# Protein content of human MDA-MB-231 breast cancer cells (rows 1–234 of 3281)

MDA-MB-231 is a highly invasive, metastatic triple-negative human breast cancer cell line derived from a pleural effusion. It has a mesenchymal-like character. Whole cultured cells were lysed and their proteins measured by label-free mass spectrometry.

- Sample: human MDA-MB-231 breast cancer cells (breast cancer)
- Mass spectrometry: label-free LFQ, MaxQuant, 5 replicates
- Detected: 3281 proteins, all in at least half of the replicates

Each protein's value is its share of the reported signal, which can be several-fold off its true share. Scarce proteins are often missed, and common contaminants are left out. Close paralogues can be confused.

1. ACTG1 (Actin, cytoplasmic 2)	40000 ppm
2. ACTC1/ACTA1/ACTG2/… (Actin, alpha cardiac muscle 1)	25000 ppm
3. H4C1 (Histone H4)	20000 ppm
4. S100A6 (Protein S100-A6)	19000 ppm
5. H2BC9/H2BC15/H2BC4/… (Histone H2B type 1-H)	18000 ppm
6. H2AX/H2AC1 (Histone H2AX)	15000 ppm
7. EEF1A1 (Elongation factor 1-alpha 1)	14000 ppm
8. GAPDH (Glyceraldehyde-3-phosphate dehydrogenase)	12000 ppm
9. TUBA1C (Tubulin alpha-1C chain)	12000 ppm
10. H2AC11/H2AC14/H2AJ/… (Histone H2A type 1)	11000 ppm
11. VIM (Vimentin)	11000 ppm
12. ENO1 (Alpha-enolase)	11000 ppm
13. PPIA (Peptidyl-prolyl cis-trans isomerase A)	8800 ppm
14. YWHAE (14-3-3 protein epsilon)	8500 ppm
15. HSP90AB1 (Heat shock protein HSP 90-beta)	7500 ppm
16. CFL1 (Cofilin-1)	7000 ppm
17. PFN1 (Profilin-1)	6600 ppm
18. H1-2 (Histone H1.2)	6500 ppm
19. LDHA (L-lactate dehydrogenase A chain)	6300 ppm
20. TUBB4B (Tubulin beta-4B chain)	6200 ppm
21. ANXA2/ANXA2P2 (Annexin A2)	6000 ppm
22. PKM2 (Pyruvate kinase)	5800 ppm
23. LGALS1 (Galectin-1)	5700 ppm
24. TUBB (Tubulin beta chain)	5300 ppm
25. NPM1 (Nucleophosmin)	5100 ppm
26. HSPA8 (Heat shock cognate 71 kDa protein)	4800 ppm
27. TUBB2A (Tubulin beta-2A chain)	4600 ppm
28. PGK1 (Phosphoglycerate kinase 1)	4500 ppm
29. CALM2/CALM3/CALM1 (Calmodulin-2)	4500 ppm
30. S100A4 (Protein S100-A4)	4300 ppm
31. CLIC1 (Chloride intracellular channel protein 1)	4200 ppm
32. TPI1 (Triosephosphate isomerase)	4100 ppm
33. TUBA1B (Tubulin alpha-1B chain)	4100 ppm
34. YWHAZ (14-3-3 protein zeta/delta)	4000 ppm
35. TUBB8/TUBB8B (Tubulin beta-8 chain)	3900 ppm
36. PRDX1 (Peroxiredoxin-1)	3900 ppm
37. HSP90B1 (Endoplasmin)	3900 ppm
38. HNRNPA2B1 (Heterogeneous nuclear ribonucleoproteins A2/B1)	3600 ppm
39. ALDOA (Fructose-bisphosphate aldolase A)	3600 ppm
40. MIF (Macrophage migration inhibitory factor)	3400 ppm
41. H2BC3/H2BC21/H2BC17/… (Histone H2B type 1-B)	3300 ppm
42. HMGA1 (High mobility group protein HMG-I/HMG-Y)	3200 ppm
43. RPS27A (Ubiquitin-ribosomal protein eS31 fusion protein)	3000 ppm
44. ACTN4 (Alpha-actinin-4)	2900 ppm
45. LMNA (Prelamin-A/C)	2700 ppm
46. TXN (Thioredoxin)	2600 ppm
47. KRT8 (Keratin, type II cytoskeletal 8)	2600 ppm
48. FKBP1A (Peptidyl-prolyl cis-trans isomerase FKBP1A)	2500 ppm
49. HSP90AA1 (Heat shock protein HSP 90-alpha)	2500 ppm
50. CALR (Calreticulin)	2400 ppm
51. HLA-A (HLA class I histocompatibility antigen, A alpha chain)	2400 ppm
52. MYH9 (Myosin-9)	2200 ppm
53. TAGLN2 (Transgelin-2)	2200 ppm
54. PGAM1 (Phosphoglycerate mutase 1)	2200 ppm
55. ANXA1 (Annexin A1)	2100 ppm
56. ANXA5 (Annexin A5)	2100 ppm
57. HSPA5 (Endoplasmic reticulum chaperone BiP)	2100 ppm
58. DKFZp686J1372 (Epididymis luminal protein 189)	2100 ppm
59. KRT19 (Keratin, type I cytoskeletal 19)	2000 ppm
60. RPS26/RPS26P11 (Small ribosomal subunit protein eS26)	2000 ppm
61. MSN (Moesin)	2000 ppm
62. EIF4A1 (Eukaryotic initiation factor 4A-I)	2000 ppm
63. GSTP1 (Glutathione S-transferase P)	2000 ppm
64. HNRNPK (Heterogeneous nuclear ribonucleoprotein K)	2000 ppm
65. NME2 (Nucleoside diphosphate kinase B)	2000 ppm
66. KRT18 (Keratin, type I cytoskeletal 18)	2000 ppm
67. RAN (GTP-binding nuclear protein Ran)	1900 ppm
68. SLC25A6 (ADP/ATP translocase 3)	1900 ppm
69. MYL6 (Myosin light polypeptide 6)	1900 ppm
70. CTSD (Cathepsin D)	1900 ppm
71. HNRNPA1L3 (Heterogeneous nuclear ribonucleoprotein A1-like 3)	1900 ppm
72. FLNA (Filamin-A)	1800 ppm
73. HNRNPU (Heterogeneous nuclear ribonucleoprotein U)	1800 ppm
74. HNRNPD (Heterogeneous nuclear ribonucleoprotein D0)	1800 ppm
75. RPSA/RPSA2 (Small ribosomal subunit protein uS2)	1800 ppm
76. AHNAK (Neuroblast differentiation-associated protein AHNAK)	1800 ppm
77. RPLP2 (Large ribosomal subunit protein P2)	1800 ppm
78. EEF1D (Elongation factor 1-delta)	1700 ppm
79. PTMA (Prothymosin alpha)	1700 ppm
80. SNU13 (NHP2-like protein 1)	1700 ppm
81. LDHB (L-lactate dehydrogenase B chain)	1700 ppm
82. CANX (Calnexin)	1600 ppm
83. YWHAQ (14-3-3 protein theta)	1600 ppm
84. QSOX2 (Sulfhydryl oxidase 2)	1600 ppm
85. NAP1L1 (Nucleosome assembly protein 1-like 1)	1600 ppm
86. S100A11 (Protein S100-A11)	1600 ppm
87. YWHAB (14-3-3 protein beta/alpha)	1600 ppm
88. RPS3A (Small ribosomal subunit protein eS1)	1600 ppm
89. FLNB (Filamin-B)	1500 ppm
90. HNRNPC (Heterogeneous nuclear ribonucleoprotein C)	1500 ppm
91. MYL12B/MYL12A (Myosin regulatory light chain 12B)	1500 ppm
92. RAB6A (small monomeric GTPase)	1500 ppm
93. RPS8 (Small ribosomal subunit protein eS8)	1500 ppm
94. ARHGDIA (Rho GDP-dissociation inhibitor 1)	1500 ppm
95. TGM2 (Protein-glutamine gamma-glutamyltransferase 2)	1500 ppm
96. RPL30 (Large ribosomal subunit protein eL30)	1500 ppm
97. STMN1 (Stathmin)	1500 ppm
98. RPL23 (Large ribosomal subunit protein uL14)	1500 ppm
99. RPS27 (Small ribosomal subunit protein eS27)	1400 ppm
100. ACTN1 (Alpha-actinin-1)	1400 ppm
101. P4HB (Protein disulfide-isomerase)	1400 ppm
102. PREP (Prolyl endopeptidase)	1300 ppm
103. VDAC1 (Non-selective voltage-gated ion channel VDAC1)	1300 ppm
104. RPL31 (Large ribosomal subunit protein eL31)	1300 ppm
105. CAP1 (Adenylyl cyclase-associated protein 1)	1300 ppm
106. EEF1B2 (Elongation factor 1-beta)	1300 ppm
107. HMGB1/HMGB1P1 (High mobility group protein B1)	1300 ppm
108. RPL12 (Large ribosomal subunit protein uL11)	1300 ppm
109. HSPD1 (60 kDa heat shock protein, mitochondrial)	1300 ppm
110. RPS28 (Small ribosomal subunit protein eS28)	1300 ppm
111. RPL13 (Large ribosomal subunit protein eL13)	1300 ppm
112. RPL23A (Large ribosomal subunit protein uL23)	1300 ppm
113. EIF5A/EIF5AL1 (Eukaryotic translation initiation factor 5A-1)	1300 ppm
114. AHSA1 (Activator of 90 kDa heat shock protein ATPase homolog 1)	1300 ppm
115. PCBP1 (Poly(rC)-binding protein 1)	1300 ppm
116. RTN4 (Reticulon-4)	1300 ppm
117. KRT7 (Keratin, type II cytoskeletal 7)	1300 ppm
118. RPL27 (Large ribosomal subunit protein eL27)	1300 ppm
119. RPL18 (Large ribosomal subunit protein eL18)	1300 ppm
120. RACK1 (Small ribosomal subunit protein RACK1)	1200 ppm
121. PTGES3 (Prostaglandin E synthase 3)	1200 ppm
122. RPS18 (Small ribosomal subunit protein uS13)	1200 ppm
123. EEF2 (Elongation factor 2)	1200 ppm
124. SWAP70 (Switch-associated protein 70)	1200 ppm
125. HNRNPH1 (Heterogeneous nuclear ribonucleoprotein H)	1200 ppm
126. RPS12 (Small ribosomal subunit protein eS12)	1200 ppm
127. CD44 (CD44 antigen)	1200 ppm
128. HSPA1A/HSPA1B (Heat shock 70 kDa protein 1A)	1200 ppm
129. WDR1 (WD repeat-containing protein 1)	1200 ppm
130. SUMO2 (Small ubiquitin-related modifier 2)	1200 ppm
131. LASP1 (LIM and SH3 domain protein 1)	1100 ppm
132. RPL19 (Large ribosomal subunit protein eL19)	1100 ppm
133. SLC25A3 (Solute carrier family 25 member 3)	1100 ppm
134. EEF1G (Elongation factor 1-gamma)	1100 ppm
135. RPS6 (Small ribosomal subunit protein eS6)	1100 ppm
136. S100A10 (Protein S100-A10)	1100 ppm
137. RAB10 (Ras-related protein Rab-10)	1100 ppm
138. RPS25 (Small ribosomal subunit protein eS25)	1100 ppm
139. RPS2 (Small ribosomal subunit protein uS5)	1100 ppm
140. RHOG (Rho-related GTP-binding protein RhoG)	1100 ppm
141. PRDX3 (Thioredoxin-dependent peroxide reductase, mitochondrial)	1100 ppm
142. SLC29A1 (Equilibrative nucleoside transporter 1)	1100 ppm
143. PEBP1 (Phosphatidylethanolamine-binding protein 1)	1100 ppm
144. NME1 (Nucleoside diphosphate kinase A)	1100 ppm
145. TKT (Transketolase)	1100 ppm
146. PPIB (Peptidyl-prolyl cis-trans isomerase B)	1100 ppm
147. RPL35 (Large ribosomal subunit protein uL29)	1100 ppm
148. CLTC (Clathrin heavy chain 1)	1100 ppm
149. RPL27A (Large ribosomal subunit protein uL15)	1100 ppm
150. NCL (Nucleolin)	1100 ppm
151. RPL8 (Large ribosomal subunit protein uL2)	1100 ppm
152. TLN1 (Talin-1)	1100 ppm
153. RPLP0 (Large ribosomal subunit protein uL10)	1100 ppm
154. RPL22 (Large ribosomal subunit protein eL22)	1000 ppm
155. YBX1 (Y-box-binding protein 1)	1000 ppm
156. CALD1 (Caldesmon 1)	1000 ppm
157. RPL24 (Large ribosomal subunit protein eL24)	1000 ppm
158. RPL11 (Large ribosomal subunit protein uL5)	1000 ppm
159. RPS4X (Small ribosomal subunit protein eS4, X isoform)	1000 ppm
160. AHCY (Adenosylhomocysteinase)	1000 ppm
161. RPS19 (Small ribosomal subunit protein eS19)	1000 ppm
162. SRSF3 (Serine/arginine-rich splicing factor 3)	1000 ppm
163. RPL7 (Large ribosomal subunit protein uL30)	1000 ppm
164. DPYSL2 (Dihydropyrimidinase-related protein 2)	1000 ppm
165. RPL4 (Large ribosomal subunit protein uL4)	1000 ppm
166. RPL7A (Large ribosomal subunit protein eL8)	990 ppm
167. HSPB1 (Heat shock protein beta-1)	990 ppm
168. PRDX6 (Peroxiredoxin-6)	990 ppm
169. VCP (Transitional endoplasmic reticulum ATPase)	990 ppm
170. RPL15 (Large ribosomal subunit protein eL15)	990 ppm
171. GLO1 (Lactoylglutathione lyase)	980 ppm
172. RPL21 (Large ribosomal subunit protein eL21)	970 ppm
173. RPS14 (Small ribosomal subunit protein uS11)	970 ppm
174. CD59 (CD59 glycoprotein)	960 ppm
175. TPM4 (Tropomyosin alpha-4 chain)	950 ppm
176. B4DVJ0 (Glucose-6-phosphate isomerase)	950 ppm
177. HNRNPA0 (Heterogeneous nuclear ribonucleoprotein A0)	950 ppm
178. RPL6 (Large ribosomal subunit protein eL6)	940 ppm
179. CAPG (Macrophage-capping protein)	930 ppm
180. SERBP1 (SERPINE1 mRNA-binding protein 1)	930 ppm
181. RPS3 (Small ribosomal subunit protein uS3)	930 ppm
182. CAV1 (Caveolin-1)	920 ppm
183. HINT1 (Adenosine 5'-monophosphoramidase HINT1)	920 ppm
184. EIF6 (Eukaryotic translation initiation factor 6)	920 ppm
185. RPL36 (Large ribosomal subunit protein eL36)	920 ppm
186. PCNA (Proliferating cell nuclear antigen)	900 ppm
187. ATP5F1B (ATP synthase F(1) complex subunit beta, mitochondrial)	900 ppm
188. HNRNPL (Heterogeneous nuclear ribonucleoprotein L)	900 ppm
189. HSPE1 (10 kDa heat shock protein, mitochondrial)	900 ppm
190. PLEC (Plectin)	900 ppm
191. RPL28 (Large ribosomal subunit protein eL28)	890 ppm
192. MDH2 (Malate dehydrogenase, mitochondrial)	880 ppm
193. RPS20 (Small ribosomal subunit protein uS10)	880 ppm
194. RPL26 (Large ribosomal subunit protein uL24)	870 ppm
195. SNRPD2 (Small nuclear ribonucleoprotein Sm D2)	870 ppm
196. RPL3 (Large ribosomal subunit protein uL3)	870 ppm
197. ORC2 (Origin recognition complex subunit 2)	870 ppm, found in 3 of 5
198. CAPN2 (Calpain-2 catalytic subunit)	870 ppm
199. GDI2 (Rab GDP dissociation inhibitor beta)	860 ppm
200. RHOA (Transforming protein RhoA)	860 ppm
201. PSMA5 (Proteasome subunit alpha type-5)	860 ppm
202. RPL10A (Large ribosomal subunit protein uL1)	860 ppm
203. HNRNPA3 (Heterogeneous nuclear ribonucleoprotein A3)	850 ppm
204. KIFC1 (Kinesin-like protein KIFC1)	850 ppm
205. MDH1 (Malate dehydrogenase, cytoplasmic)	830 ppm
206. PDIA3 (Protein disulfide-isomerase A3)	830 ppm
207. YWHAG (14-3-3 protein gamma)	830 ppm
208. RPL13A (Large ribosomal subunit protein uL13)	830 ppm
209. PPA1 (Inorganic pyrophosphatase)	820 ppm
210. KIF5B (Kinesin-1 heavy chain)	820 ppm
211. B7Z992 (Gelsolin)	820 ppm
212. RPL36AL (Ribosomal protein eL42-like)	810 ppm
213. SH3BGRL3 (SH3 domain-binding glutamic acid-rich-like protein 3)	810 ppm
214. RPL37A (Large ribosomal subunit protein eL43)	810 ppm
215. PRDX2 (Peroxiredoxin-2)	800 ppm
216. ERH (Enhancer of rudimentary homolog)	790 ppm
217. HNRNPM (Heterogeneous nuclear ribonucleoprotein M)	790 ppm
218. RPS13 (Small ribosomal subunit protein uS15)	790 ppm
219. SET (SET nuclear proto-oncogene)	790 ppm
220. SRSF6 (Serine/arginine-rich splicing factor 6)	780 ppm
221. SNRPD3 (Small nuclear ribonucleoprotein Sm D3)	780 ppm
222. TALDO1 (Transaldolase)	780 ppm
223. CCN1 (CCN family member 1)	770 ppm
224. C1QBP (Complement component 1 Q subcomponent-binding protein, mitochondrial)	770 ppm
225. RPL5 (Large ribosomal subunit protein uL18)	770 ppm
226. RPS9 (Small ribosomal subunit protein uS4)	770 ppm
227. UBA1 (Ubiquitin-like modifier-activating enzyme 1)	770 ppm
228. PRKCSH (Glucosidase 2 subunit beta)	770 ppm
229. RPS29 (Small ribosomal subunit protein uS14)	770 ppm
230. NACA (Nascent polypeptide-associated complex subunit alpha, muscle-specific form)	750 ppm
231. VDAC2 (Non-selective voltage-gated ion channel VDAC2)	750 ppm
232. PLIN3 (Perilipin-3)	740 ppm
233. CAPZA2 (F-actin-capping protein subunit alpha-2)	730 ppm
234. CCT8 (T-complex protein 1 subunit theta)	730 ppm

Cytoskeletal proteins, histones and glycolytic enzymes dominate the top of the list. Vimentin, S100A4 and galectin-1 are among the most abundant proteins, in line with the mesenchymal-like, invasive phenotype of this line, while keratin 8 is still detected.